Left ventricular phosphoproteome in guinea pig aortic constriction plus isoproterenol heart failure versus sham [1-315 of 631]

Heart failure was produced in guinea pigs by ascending aortic constriction combined with daily one-hour infusions of the β-adrenergic agonist isoproterenol. Phosphopeptides from the left ventricular free wall of these animals and of sham-operated controls were enriched on titanium dioxide and compared with isobaric-tag quantification.

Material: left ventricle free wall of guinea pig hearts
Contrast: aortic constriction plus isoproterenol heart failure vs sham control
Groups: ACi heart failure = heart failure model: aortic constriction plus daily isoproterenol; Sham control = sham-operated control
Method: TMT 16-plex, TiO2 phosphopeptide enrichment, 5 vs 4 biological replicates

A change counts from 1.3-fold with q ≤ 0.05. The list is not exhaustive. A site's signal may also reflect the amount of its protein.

Of 3564 phosphorylation sites tested, 369 were higher and 262 lower in “ACi heart failure” than in “Sham control”.

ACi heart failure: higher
sodium-coupled neutral amino acid transporter 1 (Slc38a1 S52) [XP_013014746.1]: 5.1×; actin-binding LIM protein 2 isoform X5 (Ablim2 S568) [XP_013012888.1]: 4.9×; cytospin-B isoform X1 (Specc1 S313) [XP_005002126.1]: 4.5×; smoothelin isoform X5 (Smtn S670) [XP_012997261.1]: 4.5×; rho GTPase-activating protein 17 isoform X1 (Arhgap17 S162) [XP_012997224.1]: 4.4×; sorbin and SH3 domain-containing protein 1 (Sorbs1 S863) [XP_023417271.1]: 4.4×; pleckstrin homology domain-containing family H member 2 (Plekhh2 S545) [XP_023422058.1]: 3.8×; rho GTPase-activating protein 17 isoform X1 (Arhgap17 T164) [XP_012997224.1]: 3.7×; smoothelin isoform X5 (Smtn S669) [XP_012997261.1]: 3.7×; reticulophagy regulator 3 (Retreg3 S33) [XP_003467043.2]: 3.6×; xin actin-binding repeat-containing protein 1 (LOC100735341 S466) [XP_023418359.1]: 3.5×; titin (Ttn S13243) [XP_023416909.1]: 3.4×; smoothelin isoform X5 (Smtn S667) [XP_012997261.1]: 3.2×; myosin-6 (Myh6 Y387) [XP_003474534.1]: 3.1×.
zinc finger SWIM domain-containing protein 8 isoform X1 (Zswim8 S48) [XP_013012156.1]: 3×; TBC1 domain family member 1 isoform X1 (Tbc1d1 S507) [XP_005004539.1]: 2.9×; heat shock protein beta-6 (Hspb6 S16) [XP_003467263.1]: 2.9×; translocon-associated protein subunit gamma (Ssr3 S105) [XP_003476357.1]: 2.9×; desmoplakin (Dsp S2231) [XP_003468876.1]: 2.8×; myotilin (Myot S497) [XP_003473319.3]: 2.8×; TBC1 domain family member 23 isoform X1 (Tbc1d23 S466) [XP_003469290.2]: 2.8×; titin (Ttn S2891) [XP_023416909.1]: 2.7×; kinesin-associated protein 3 (Kifap3 S102) [XP_005008548.1]: 2.7×; BRISC complex subunit Abraxas 2 (Abraxas2 S407) [XP_012999083.2]: 2.6×; WD repeat-containing protein 44 (Wdr44 S162) [XP_003467646.1]: 2.6×; cGMP-dependent 3',5'-cyclic phosphodiesterase isoform X4 (Pde2a S889) [XP_005000795.1]: 2.6×; filamin-C isoform X1 (Flnc S2654) [XP_013013800.1]: 2.6×; protein PRRC2C (Prrc2c S866) [XP_003474786.2]: 2.5×.
cysteine-rich protein 2 isoform X1 (Crip2 S104) [XP_003463166.1]: 2.5×; myotilin (Myot S498) [XP_003473319.3]: 2.5×; microtubule-associated protein RP/EB family member 2 isoform X1 (Mapre2 S227) [XP_003474133.1]: 2.5×; sorbin and SH3 domain-containing protein 1 (Sorbs1 T868) [XP_023417271.1]: 2.4×; cGMP-dependent 3',5'-cyclic phosphodiesterase isoform X4 (Pde2a S892) [XP_005000795.1]: 2.4×; microtubule-associated tumor suppressor 1 isoform X1 (Mtus1 S754) [XP_013007085.1]: 2.4×; titin (Ttn S33528) [XP_023416909.1]: 2.4×; smoothelin isoform X5 (Smtn S655) [XP_012997261.1]: 2.4×; four and a half LIM domains protein 2 isoform X1 (Fhl2 S239) [XP_003471653.2]: 2.4×; desmin (Des S440) [XP_003464043.1]: 2.4×; neutral amino acid transporter A (Slc1a4 S521) [XP_003467517.1]: 2.4×; C-type mannose receptor 2 isoform X1 (Mrc2 S1651) [XP_005002025.2]: 2.4×; LIM domain-binding protein 3 isoform X1 (Ldb3 T302) [XP_003466130.1]: 2.3×; obscurin (Obscn S5202) [XP_023416271.1]: 2.3×.
microtubule-associated protein 1A (Map1a S2004) [XP_005006300.1]: 2.3×; phosphatidylserine synthase 2 isoform X1 (Ptdss2 S16) [XP_013006084.1]: 2.3×; brefeldin A-inhibited guanine nucleotide-exchange protein 1 (Arfgef1 S1019) [XP_003479989.1]: 2.3×; A-kinase anchor protein 13 (Akap13 S2442) [XP_023423264.1]: 2.3×; SH3 and PX domain-containing protein 2A isoform X1 (Sh3pxd2a S723) [XP_003474992.1]: 2.3×; xin actin-binding repeat-containing protein 2 (XIRP2 S3150) [XP_012998094.1]: 2.2×; microtubule-associated tumor suppressor candidate 2 isoform X1 (Mtus2 S1036) [XP_003477459.1]: 2.2×; maternal embryonic leucine zipper kinase (Melk S521) [XP_013008692.1]: 2.2×; myosin-6 (Myh6 T1681) [XP_003474534.1]: 2.2×; myosin-binding protein C, cardiac-type (Mybpc3 S383) [XP_003465195.2]: 2.2×; WASP homolog-associated protein with actin, membranes and microtubules (Whamm S461) [XP_023423272.1]: 2.2×; LIM domain-binding protein 3 isoform X1 (Ldb3 S307) [XP_003466130.1]: 2.2×; MAP7 domain-containing protein 1 isoform X1 (Map7d1 S389) [XP_013009420.1]: 2.2×; LIM domain-binding protein 3 isoform X1 (Ldb3 S321) [XP_003466130.1]: 2.2×.
acetyl-CoA carboxylase 2 isoform X1 (Acacb S49) [XP_003477800.1]: 2.2×; synaptopodin isoform X1 (Synpo S132) [XP_003477404.1]: 2.2×; myomesin-2 (Myom2 S957) [XP_003479758.1]: 2.2×; neutral amino acid transporter B(0) (Slc1a5 S474) [XP_013002381.2]: 2.1×; acyl-CoA-binding domain-containing protein 5 isoform X1 (Acbd5 S332) [XP_013000467.1]: 2.1×; titin (Ttn S33531) [XP_023416909.1]: 2.1×; uncharacterized protein C10orf71 homolog (CUNH10orf71 T296) [XP_003466110.1]: 2.1×; fragile X mental retardation syndrome-related protein 2 (Fxr2 S438) [XP_003466298.1]: 2.1×; G-protein-signaling modulator 1 isoform X1 (Gpsm1 S491) [XP_005005158.1]: 2.1×; DNA replication licensing factor MCM2 (Mcm2 S22) [XP_003461542.2]: 2.1×; sorbin and SH3 domain-containing protein 1 (Sorbs1 S825) [XP_023417271.1]: 2.1×; stAR-related lipid transfer protein 13 isoform X1 (Stard13 S568) [XP_003477468.1]: 2.1×; sorbin and SH3 domain-containing protein 1 (Sorbs1 S625) [XP_023417271.1]: 2.1×; kinesin-like protein KIF21A (Kif21a S980) [XP_013004741.1]: 2×.
transgelin-2 (Tagln2 S163) [XP_003466717.2]: 2×; sodium bicarbonate cotransporter 3 (Slc4a7 S242) [XP_023417554.1]: 2×; talin-1 isoform X3 (Tln1 S2040) [XP_013008761.1]: 2×; myomesin-1 (Myom1 S1057) [XP_013002154.1]: 2×; transferrin receptor protein 1 isoform X1 (Tfrc S34) [XP_005006822.1]: 2×; neurabin-1 isoform X1 (Ppp1r9a S864) [XP_013013741.1]: 2×; CD44 antigen isoform X7 (Cd44 S320) [XP_013001408.1]: 2×; titin (Ttn S14723) [XP_023416909.1]: 2×; microtubule-associated protein 1A (Map1a S1437) [XP_005006300.1]: 2×; zinc finger SWIM domain-containing protein 8 isoform X1 (Zswim8 S567) [XP_013012156.1]: 1.9×; alpha-adducin isoform X1 (Add1 T17) [XP_004999948.1]: 1.9×; cullin-4A (Cul4a S10) [XP_003477616.1]: 1.9×; ATP-dependent RNA helicase DDX19A (Ddx19a S41) [XP_003472173.1]: 1.9×; heat shock protein beta-1 (Hspb1 S13) [XP_003470158.1]: 1.9×.
vinculin isoform X1 (Vcl S580) [XP_013012098.1]: 1.9×; replication factor C subunit 1 isoform X1 (Rfc1 S308) [XP_013009784.1]: 1.9×; PDZ and LIM domain protein 1 (Pdlim1 S187) [XP_003479807.1]: 1.9×; 5'-AMP-activated protein kinase catalytic subunit alpha-1 (Prkaa1 S352) [XP_023421027.1]: 1.9×; leucine-rich repeat flightless-interacting protein 2 isoform X3 (Lrrfip2 S320) [XP_013011749.1]: 1.9×; microtubule-associated protein 1B (Map1b S562) [XP_003461655.1]: 1.9×; titin (Ttn S29761) [XP_023416909.1]: 1.8×; calcium/calmodulin-dependent protein kinase type II subunit delta isoform X10 (Camk2d T337) [XP_013006079.1]: 1.8×; protein FAM104A (Fam104a S60) [XP_003464969.1]: 1.8×; myotilin (Myot S220) [XP_003473319.3]: 1.8×; WD repeat-containing protein 44 (Wdr44 S219) [XP_003467646.1]: 1.8×; methyltransferase-like protein 22 (Mettl22 T127) [XP_012997600.1]: 1.8×; dual specificity mitogen-activated protein kinase kinase 4 (Map2k4 S64) [XP_013004135.1]: 1.8×; supervillin isoform X10 (Svil S1142) [XP_023420446.1]: 1.8×.
PGC-1 and ERR-induced regulator in muscle protein 1 (Perm1 S358) [XP_003461605.1]: 1.8×; 5'-AMP-activated protein kinase catalytic subunit alpha-1 (Prkaa1 S364) [XP_023421027.1]: 1.8×; xin actin-binding repeat-containing protein 2 (XIRP2 S2330) [XP_012998094.1]: 1.8×; armadillo repeat protein deleted in velo-cardio-facial syndrome isoform X1 (Arvcf S335) [XP_023416491.1]: 1.8×; unconventional myosin-IXb isoform X1 (Myo9b S1304) [XP_003464230.2]: 1.8×; heat shock protein beta-6 (Hspb6 T153) [XP_003467263.1]: 1.8×; desmoglein-2 (Dsg2 S754) [XP_013012555.1]: 1.8×; vinculin isoform X1 (Vcl S788) [XP_013012098.1]: 1.8×; myosin-11 isoform X1 (Myh11 S1964) [XP_003477840.1]: 1.8×; PGC-1 and ERR-induced regulator in muscle protein 1 (Perm1 T373) [XP_003461605.1]: 1.8×; leucine-rich repeat flightless-interacting protein 2 isoform X3 (Lrrfip2 S316) [XP_013011749.1]: 1.8×; UV excision repair protein RAD23 homolog A isoform X1 (Rad23a S123) [XP_003468400.1]: 1.8×; protein dopey-2 (Dopey2 S1017) [XP_003464024.1]: 1.8×; ras and Rab interactor 1 (Rin1 S339) [XP_003468136.1]: 1.8×.
A-kinase anchor protein 9 (Akap9 S1797) [XP_023423032.1]: 1.8×; phosphatidylethanolamine-binding protein 1 (Pebp1 S113) [XP_003478299.1]: 1.8×; myozenin-2 isoform X1 (Myoz2 S227) [XP_003476866.1]: 1.7×; smoothelin isoform X5 (Smtn S657) [XP_012997261.1]: 1.7×; vinculin isoform X1 (Vcl S457) [XP_013012098.1]: 1.7×; actin-binding LIM protein 1 isoform X1 (Ablim1 S297) [XP_013013679.1]: 1.7×; FH1/FH2 domain-containing protein 1 isoform X1 (Fhod1 S370) [XP_013010291.1]: 1.7×; armadillo repeat protein deleted in velo-cardio-facial syndrome isoform X1 (Arvcf T642) [XP_023416491.1]: 1.7×; protein Smaug homolog 1 isoform X1 (Samd4a S183) [XP_003471881.1]: 1.7×; bcl-2-associated transcription factor 1 isoform X1 (Bclaf1 S300) [XP_023420339.1]: 1.7×; occludin isoform X1 (Ocln S414) [XP_013001891.1]: 1.7×; calcium/calmodulin-dependent protein kinase type II subunit delta isoform X10 (Camk2d S333) [XP_013006079.1]: 1.7×; titin (Ttn T33577) [XP_023416909.1]: 1.7×; dystonin isoform X1 (Dst S344) [XP_023417506.1]: 1.7×.
plectin (Plec S4424) [XP_013001192.1]: 1.7×; LIM domain-binding protein 3 isoform X1 (Ldb3 S300) [XP_003466130.1]: 1.7×; FERM domain-containing protein 4A isoform X1 (Frmd4a S727) [XP_003468699.2]: 1.7×; desmoplakin (Dsp S1149) [XP_003468876.1]: 1.7×; A-kinase anchor protein 1, mitochondrial isoform X1 (Akap1 S106) [XP_013004940.1]: 1.7×; leucine-rich repeat flightless-interacting protein 2 isoform X3 (Lrrfip2 S271) [XP_013011749.1]: 1.7×; neutral amino acid transporter A (Slc1a4 S485) [XP_003467517.1]: 1.7×; obscurin (Obscn S1575) [XP_023416271.1]: 1.7×; zinc finger FYVE domain-containing protein 16 isoform X1 (Zfyve16 S882) [XP_003479524.2]: 1.7×; voltage-dependent L-type calcium channel subunit beta-2 isoform X1 (Cacnb2 S176) [XP_012999992.1]: 1.7×; ubiquinone biosynthesis protein COQ9, mitochondrial (Coq9 S87) [XP_003472115.1]: 1.7×; titin (Ttn T33968) [XP_023416909.1]: 1.7×; transmembrane protein 11, mitochondrial isoform X2 (Tmem11 S17) [XP_005002010.1]: 1.7×; membrane-associated progesterone receptor component 2 (Pgrmc2 S104) [XP_005006834.1]: 1.7×.
tropomyosin beta chain isoform X1 (Tpm2 S283) [XP_003470903.1]: 1.7×; sorbin and SH3 domain-containing protein 1 (Sorbs1 S487) [XP_023417271.1]: 1.7×; titin (Ttn S20631) [XP_023416909.1]: 1.7×; vesicle-trafficking protein SEC22b (Sec22b S137) [XP_003479325.1]: 1.7×; supervillin isoform X10 (Svil S301) [XP_023420446.1]: 1.7×; microtubule-associated serine/threonine-protein kinase 4 isoform X1 (Mast4 S1287) [XP_023417665.1]: 1.7×; double-stranded RNA-specific editase 1 isoform X1 (Adarb1 S75) [XP_023418234.1]: 1.7×; transmembrane protein 184B isoform X1 (Tmem184b S395) [XP_005003900.1]: 1.6×; microtubule-associated tumor suppressor candidate 2 isoform X1 (Mtus2 S1287) [XP_003477459.1]: 1.6×; U3 small nucleolar RNA-associated protein 18 homolog (Utp18 S209) [XP_013004954.1]: 1.6×; STE20/SPS1-related proline-alanine-rich protein kinase (Stk39 S427) [XP_012997784.1]: 1.6×; myosin light chain kinase 3 isoform X3 (Mylk3 S148) [XP_003469404.1]: 1.6×; 40S ribosomal protein S3 (Rps3 T221) [XP_003463421.1]: 1.6×; titin (Ttn S771) [XP_023416909.1]: 1.6×.
trans-2,3-enoyl-CoA reductase-like (Tecrl S25) [XP_003463817.1]: 1.6×; CAP-Gly domain-containing linker protein 1 isoform X2 (Clip1 S204) [XP_013000241.1]: 1.6×; desmin (Des T59) [XP_003464043.1]: 1.6×; vinculin isoform X1 (Vcl T720) [XP_013012098.1]: 1.6×.

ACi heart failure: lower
phosphatidylinositol 4-phosphate 5-kinase type-1 gamma isoform X1 (Pip5k1c S389) [XP_003460872.4]: 3.4×; xin actin-binding repeat-containing protein 2 (XIRP2 S3220) [XP_012998094.1]: 3.2×; striated muscle preferentially expressed protein kinase (Speg S2440) [XP_013001614.1]: 3.1×; plakophilin-2 (Pkp2 S209) [XP_003466810.1]: 2.9×; SH2 domain-containing adapter protein B (Shb T119) [XP_005008724.1]: 2.8×; xin actin-binding repeat-containing protein 2 (XIRP2 S402) [XP_012998094.1]: 2.7×; extended synaptotagmin-2 (Esyt2 T524) [XP_023420833.1]: 2.7×; xin actin-binding repeat-containing protein 2 (XIRP2 S2922) [XP_012998094.1]: 2.5×; cold shock domain-containing protein C2 (Csdc2 S47) [XP_003470433.2]: 2.5×; xin actin-binding repeat-containing protein 2 (XIRP2 S2983) [XP_012998094.1]: 2.5×; heat shock protein beta-7 (Hspb7 S8) [XP_003471440.1]: 2.3×; monocarboxylate transporter 2 (Slc16a7 T475) [XP_003476167.1]: 2.3×; osteopontin (Spp1 S26) [XP_023420700.1]: 2.3×; protein phosphatase 1 regulatory subunit 1A isoform X1 (Ppp1r1a S67) [XP_005006484.1]: 2.3×; obscurin (Obscn S7255) [XP_023416271.1]: 2.2×; xin actin-binding repeat-containing protein 2 (XIRP2 S246) [XP_012998094.1]: 2.1×; striated muscle preferentially expressed protein kinase (Speg S2526) [XP_013001614.1]: 2.1×; WD repeat-containing protein 7 (Wdr7 T926) [XP_013012629.1]: 2.1×; xin actin-binding repeat-containing protein 2 (XIRP2 S241) [XP_012998094.1]: 2.1×; CLIP-associating protein 1 (Clasp1 S559) [XP_023416856.1]: 2×; leiomodin-2 (Lmod2 T519) [XP_013013934.1]: 2×; CLIP-associating protein 2 isoform X6 (Clasp2 S674) [XP_023422295.1]: 2×; coiled-coil domain-containing protein 85A (Ccdc85a S298) [XP_023419879.1]: 2×.
gamma-adducin isoform X1 (Add3 S681) [XP_003475244.1]: 2×; actin-binding LIM protein 1 isoform X1 (Ablim1 Y486) [XP_013013679.1]: 2×; rho GTPase-activating protein 23 (Arhgap23 S549) [XP_005002467.2]: 2×; cytoplasmic dynein 1 light intermediate chain 1 (Dync1li1 S517) [XP_003480197.1]: 2×; rho guanine nucleotide exchange factor 18-like isoform X1 (LOC100712821 S383) [XP_023420230.1]: 2×; talin-1 isoform X3 (Tln1 T1263) [XP_013008761.1]: 2×; rab5 GDP/GTP exchange factor isoform X1 (Rabgef1 S143) [XP_013003711.1]: 1.9×; SH3 and multiple ankyrin repeat domains protein 3, partial (Shank3 S384) [XP_023421230.1]: 1.9×; A-kinase anchor protein 5 (Akap5 S81) [XP_005004824.1]: 1.9×; coiled-coil domain-containing protein 85A (Ccdc85a S310) [XP_023419879.1]: 1.9×; tubulin polymerization-promoting protein (Tppp S161) [XP_003462148.1]: 1.9×; neuron navigator 1 isoform X1 (Nav1 S1041) [XP_003474888.2]: 1.9×; xin actin-binding repeat-containing protein 2 (XIRP2 S2455) [XP_012998094.1]: 1.9×; myosin-7 (MYH7 T60) [XP_003474533.1]: 1.9×; leiomodin-1 (Lmod1 S550) [XP_003474886.1]: 1.9×; plakophilin-2 (Pkp2 S132) [XP_003466810.1]: 1.9×; anion exchange protein 3 isoform X1 (Slc4a3 S296) [XP_003464039.1]: 1.9×; nestin (Nes S1432) [XP_003475442.1]: 1.9×; nestin (Nes S456) [XP_003475442.1]: 1.9×; plakophilin-2 (Pkp2 S172) [XP_003466810.1]: 1.9×; nestin (Nes S1133) [XP_003475442.1]: 1.8×; protein phosphatase 1 regulatory subunit 14A (Ppp1r14a S26) [XP_003467191.3]: 1.8×; coiled-coil domain-containing protein 85A (Ccdc85a S242) [XP_023419879.1]: 1.8×.
BAG family molecular chaperone regulator 3 isoform X1 (Bag3 T286) [XP_005008142.1]: 1.8×; xin actin-binding repeat-containing protein 2 (XIRP2 S1903) [XP_012998094.1]: 1.8×; F-actin-monooxygenase MICAL3 isoform X1 (Mical3 S1903) [XP_023422217.1]: 1.8×; actin-binding LIM protein 1 isoform X1 (Ablim1 T494) [XP_013013679.1]: 1.8×; plakophilin-2 (Pkp2 S197) [XP_003466810.1]: 1.8×; coiled-coil domain-containing protein 85A (Ccdc85a S332) [XP_023419879.1]: 1.8×; soluble lamin-associated protein of 75 kDa isoform X1 (Fam169a S403) [XP_013013799.1]: 1.8×; ena/VASP-like protein isoform X1 (Evl T308) [XP_023417803.1]: 1.8×; xin actin-binding repeat-containing protein 2 (XIRP2 S362) [XP_012998094.1]: 1.8×; LIM domain-binding protein 3 isoform X3 (Ldb3 S261) [XP_005002114.1]: 1.8×; dehydrogenase/reductase SDR family member 13 (Dhrs13 S357) [XP_003469759.1]: 1.8×; desmin (Des S32) [XP_003464043.1]: 1.8×; nestin (Nes S352) [XP_003475442.1]: 1.8×; heat shock protein beta-8 (Hspb8 S24) [XP_003478359.1]: 1.7×; potassium voltage-gated channel subfamily KQT member 1 (Kcnq1 S27) [NP_001166292.1]: 1.7×; alpha-crystallin B chain (Cryab S139) [NP_001166547.1]: 1.7×; protein phosphatase 1 regulatory subunit 12B isoform X1 (Ppp1r12b S835) [XP_023422903.1]: 1.7×; inositol hexakisphosphate and diphosphoinositol-pentakisphosphate kinase 2 (Ppip5k2 S1109) [XP_003463590.3]: 1.7×; insulin receptor substrate 1 (Irs1 S532) [XP_003474667.1]: 1.7×; xin actin-binding repeat-containing protein 2 (XIRP2 S1918) [XP_012998094.1]: 1.7×; exocyst complex component 7 isoform X1 (Exoc7 S250) [XP_003461480.1]: 1.7×; SH3 domain-containing kinase-binding protein 1 isoform X4 (Sh3kbp1 S587) [XP_003466465.2]: 1.7×; proline-rich AKT1 substrate 1 isoform X3 (Akt1s1 T266) [XP_003465543.2]: 1.7×.
synaptopodin isoform X1 (Synpo S492) [XP_003477404.1]: 1.7×; rho GTPase-activating protein 23 (Arhgap23 S618) [XP_005002467.2]: 1.7×; MAP7 domain-containing protein 1 isoform X1 (Map7d1 S495) [XP_013009420.1]: 1.7×; vesicle-associated membrane protein 5 isoform X1 (Vamp5 S88) [XP_013006974.1]: 1.7×; FERM, ARHGEF and pleckstrin domain-containing protein 1 (Farp1 S427) [XP_003477577.1]: 1.7×; plasma membrane calcium-transporting ATPase 1 isoform X1 (Atp2b1 S1142) [XP_013014680.1]: 1.7×; abl interactor 1 (Abi1 S222) [XP_013000469.1]: 1.7×; ral GTPase-activating protein subunit beta isoform X1 (Ralgapb S359) [XP_005002826.2]: 1.7×; palladin (Palld S126) [XP_013007132.1]: 1.7×; protein furry homolog-like (Fryl S1973) [XP_023421623.1]: 1.7×; PDZ and LIM domain protein 1 (Pdlim1 S90) [XP_003479807.1]: 1.7×; xin actin-binding repeat-containing protein 2 (XIRP2 S2869) [XP_012998094.1]: 1.7×; plasma membrane calcium-transporting ATPase 1 isoform X1 (Atp2b1 S1139) [XP_013014680.1]: 1.7×; peptidyl-prolyl cis-trans isomerase CWC27 homolog (Cwc27 T411) [XP_003461645.1]: 1.7×; obscurin (Obscn S4363) [XP_023416271.1]: 1.7×; disabled homolog 2-interacting protein isoform X1 (Dab2ip T708) [XP_005004103.1]: 1.7×; casein kinase I isoform X1 (Csnk1e S363) [XP_005003901.2]: 1.7×; fragile X mental retardation syndrome-related protein 2 (Fxr2 S446) [XP_003466298.1]: 1.6×; dehydrogenase/reductase SDR family member 13 (Dhrs13 S351) [XP_003469759.1]: 1.6×; filamin-C isoform X1 (Flnc S1870) [XP_013013800.1]: 1.6×; abl interactor 1 (Abi1 S231) [XP_013000469.1]: 1.6×; palladin (Palld S403) [XP_013007132.1]: 1.6×; cytochrome c, somatic (Tuba3e T29) [XP_013005915.1]: 1.6×.
FH1/FH2 domain-containing protein 3 (Fhod3 S1529) [XP_013012627.1]: 1.6×; CLIP-associating protein 1 (Clasp1 S1129) [XP_023416856.1]: 1.6×; rho GTPase-activating protein 24 isoform X1 (Arhgap24 T453) [XP_003469445.1]: 1.6×; myosin regulatory light chain 2, ventricular/cardiac muscle isoform (Myl2 S15) [XP_003463030.3]: 1.6×; microtubule-associated protein tau isoform X2 (Mapt S326) [XP_013003797.1]: 1.6×; rho guanine nucleotide exchange factor 2 isoform X1 (Arhgef2 S1079) [XP_005006224.2]: 1.6×; xin actin-binding repeat-containing protein 1 (LOC100735341 S452) [XP_023418359.1]: 1.6×; coiled-coil domain-containing protein 85A (Ccdc85a S252) [XP_023419879.1]: 1.6×; cyclin-H (Ccnh T315) [XP_003479512.1]: 1.6×; adhesion G protein-coupled receptor F4 (Adgrf4 T43) [XP_023422488.1]: 1.6×; pericentriolar material 1 protein isoform X1 (Pcm1 S1137) [XP_013007088.1]: 1.6×; xin actin-binding repeat-containing protein 1-like (LOC111753302 T263) [XP_023418376.1]: 1.6×; histone deacetylase 4 isoform X1 (Hdac4 S325) [XP_013012921.1]: 1.6×; coiled-coil domain-containing protein 85A (Ccdc85a S344) [XP_023419879.1]: 1.6×; tensin-1 (Tns1 S1367) [XP_023415935.1]: 1.6×; polyhomeotic-like protein 3 (Phc3 S284) [XP_003463576.1]: 1.6×; uncharacterized protein C11orf52 homolog (CUNH11orf52 S55) [XP_003472744.2]: 1.6×; PDZ and LIM domain protein 5 isoform X7 (Pdlimm5 S316) [XP_003472145.1]: 1.6×; vimentin (Vim S20) [NP_001166511.1]: 1.6×; pericentriolar material 1 protein isoform X1 (Pcm1 S1002) [XP_013007088.1]: 1.6×; ras-interacting protein 1 (Rasip1 S322) [XP_003465488.1]: 1.6×; uncharacterized protein C11orf96 homolog (CUNH11orf96 S94) [XP_005001617.1]: 1.6×; protein PRRC2C (Prrc2c T2658) [XP_003474786.2]: 1.6×.
myosin-7 (MYH7 S879) [XP_003474533.1]: 1.6×; desmin (Des T424) [XP_003464043.1]: 1.6×; protein Smaug homolog 1 isoform X1 (Samd4a T424) [XP_003471881.1]: 1.5×; synaptopodin isoform X1 (Synpo S527) [XP_003477404.1]: 1.5×; unconventional myosin-XVIIIb isoform X1 (Myo18b T2445) [XP_012997646.1]: 1.5×; myosin-7 (MYH7 Y1308) [XP_003474533.1]: 1.5×; troponin I, cardiac muscle isoform X1 (Tnni3 Y30) [XP_003465528.1]: 1.5×; A-kinase anchor protein 6 (Akap6 S432) [XP_013010019.1]: 1.5×; disabled homolog 2-interacting protein isoform X1 (Dab2ip S732) [XP_005004103.1]: 1.5×; leiomodin-1 (Lmod1 S85) [XP_003474886.1]: 1.5×; myotilin (Myot S359) [XP_003473319.3]: 1.5×; desmin (Des S28) [XP_003464043.1]: 1.5×; FYVE and coiled-coil domain-containing protein 1 isoform X1 (Fyco1 T787) [XP_013015761.1]: 1.5×; prospero homeobox protein 1 isoform X1 (Prox1 S511) [XP_013013062.1]: 1.5×; GRB2-associated-binding protein 1 isoform X1 (Gab1 S202) [XP_013015791.1]: 1.5×; palladin (Palld S53) [XP_013007132.1]: 1.5×; desmin (Des S434) [XP_003464043.1]: 1.5×; arf-GAP domain and FG repeat-containing protein 1 isoform X1 (Agfg1 T177) [XP_013013105.1]: 1.5×; plectin (Plec S4408) [XP_013001192.1]: 1.5×; inverted formin-2 isoform X1 (Inf2 S1178) [XP_013000426.1]: 1.5×; spectrin beta chain, non-erythrocytic 1 isoform X1 (Sptbn1 S2341) [XP_003461973.1]: 1.5×; microtubule-associated protein 1A (Map1a S1574) [XP_005006300.1]: 1.5×; myosin-7 (MYH7 S561) [XP_003474533.1]: 1.5×.
palladin (Palld S60) [XP_013007132.1]: 1.5×; synaptopodin isoform X1 (Synpo S539) [XP_003477404.1]: 1.5×; protein transport protein Sec16A isoform X1 (Sec16a S2367) [XP_003473035.2]: 1.5×; myosin-7 (MYH7 S1542) [XP_003474533.1]: 1.5×; protein NDRG1 (Ndrg1 T328) [XP_003467416.2]: 1.5×; sorbin and SH3 domain-containing protein 1 (Sorbs1 T504) [XP_023417271.1]: 1.5×; desmin (Des S360) [XP_003464043.1]: 1.5×; C-Jun-amino-terminal kinase-interacting protein 3 isoform X1 (Mapk8ip3 S594) [XP_012997063.1]: 1.5×; titin (Ttn S28967) [XP_023416909.1]: 1.5×; glyceraldehyde-3-phosphate dehydrogenase (Gapd S264) [NP_001166422.1]: 1.5×; TSC22 domain family protein 4 isoform X1 (Tsc22d4 S62) [XP_013008144.1]: 1.5×; density-regulated protein isoform X2 (Denr S81) [XP_003462961.1]: 1.5×; vimentin (Vim S81) [NP_001166511.1]: 1.5×; actin-binding LIM protein 1 isoform X1 (Ablim1 S410) [XP_013013679.1]: 1.5×; H/ACA ribonucleoprotein complex subunit 4 (Dkc1 S504) [XP_005000079.1]: 1.5×; putative peptidyl-tRNA hydrolase PTRHD1 (Ptrhd1 S151) [XP_003473202.2]: 1.5×; dihydrolipoyl dehydrogenase, mitochondrial (Dld S297) [XP_003469836.1]: 1.5×; talin-2 isoform X1 (Tln2 T1843) [XP_023418036.1]: 1.5×; SUN domain-containing protein 1 isoform X1 (Sun1 S48) [XP_005003795.1]: 1.5×.

Increased sites cluster on cytoskeletal and sarcomeric proteins (titin, myotilin, filamin-C, desmoplakin, Xirp1, Sorbs1) and include Hspb6 S16, a known cyclic-nucleotide-dependent kinase target consistent with β-adrenergic drive. Decreases involve several Xirp2 sites, the striated-muscle kinase Speg, desmin, plakophilin-2 and Ppp1r1a S67, linking intercalated-disc and Z-disc signalling to the failing phenotype. Site levels were not adjusted for changes in the parent protein, so these may reflect protein abundance as well as phosphorylation; smoothelin sites likely come from vascular smooth muscle.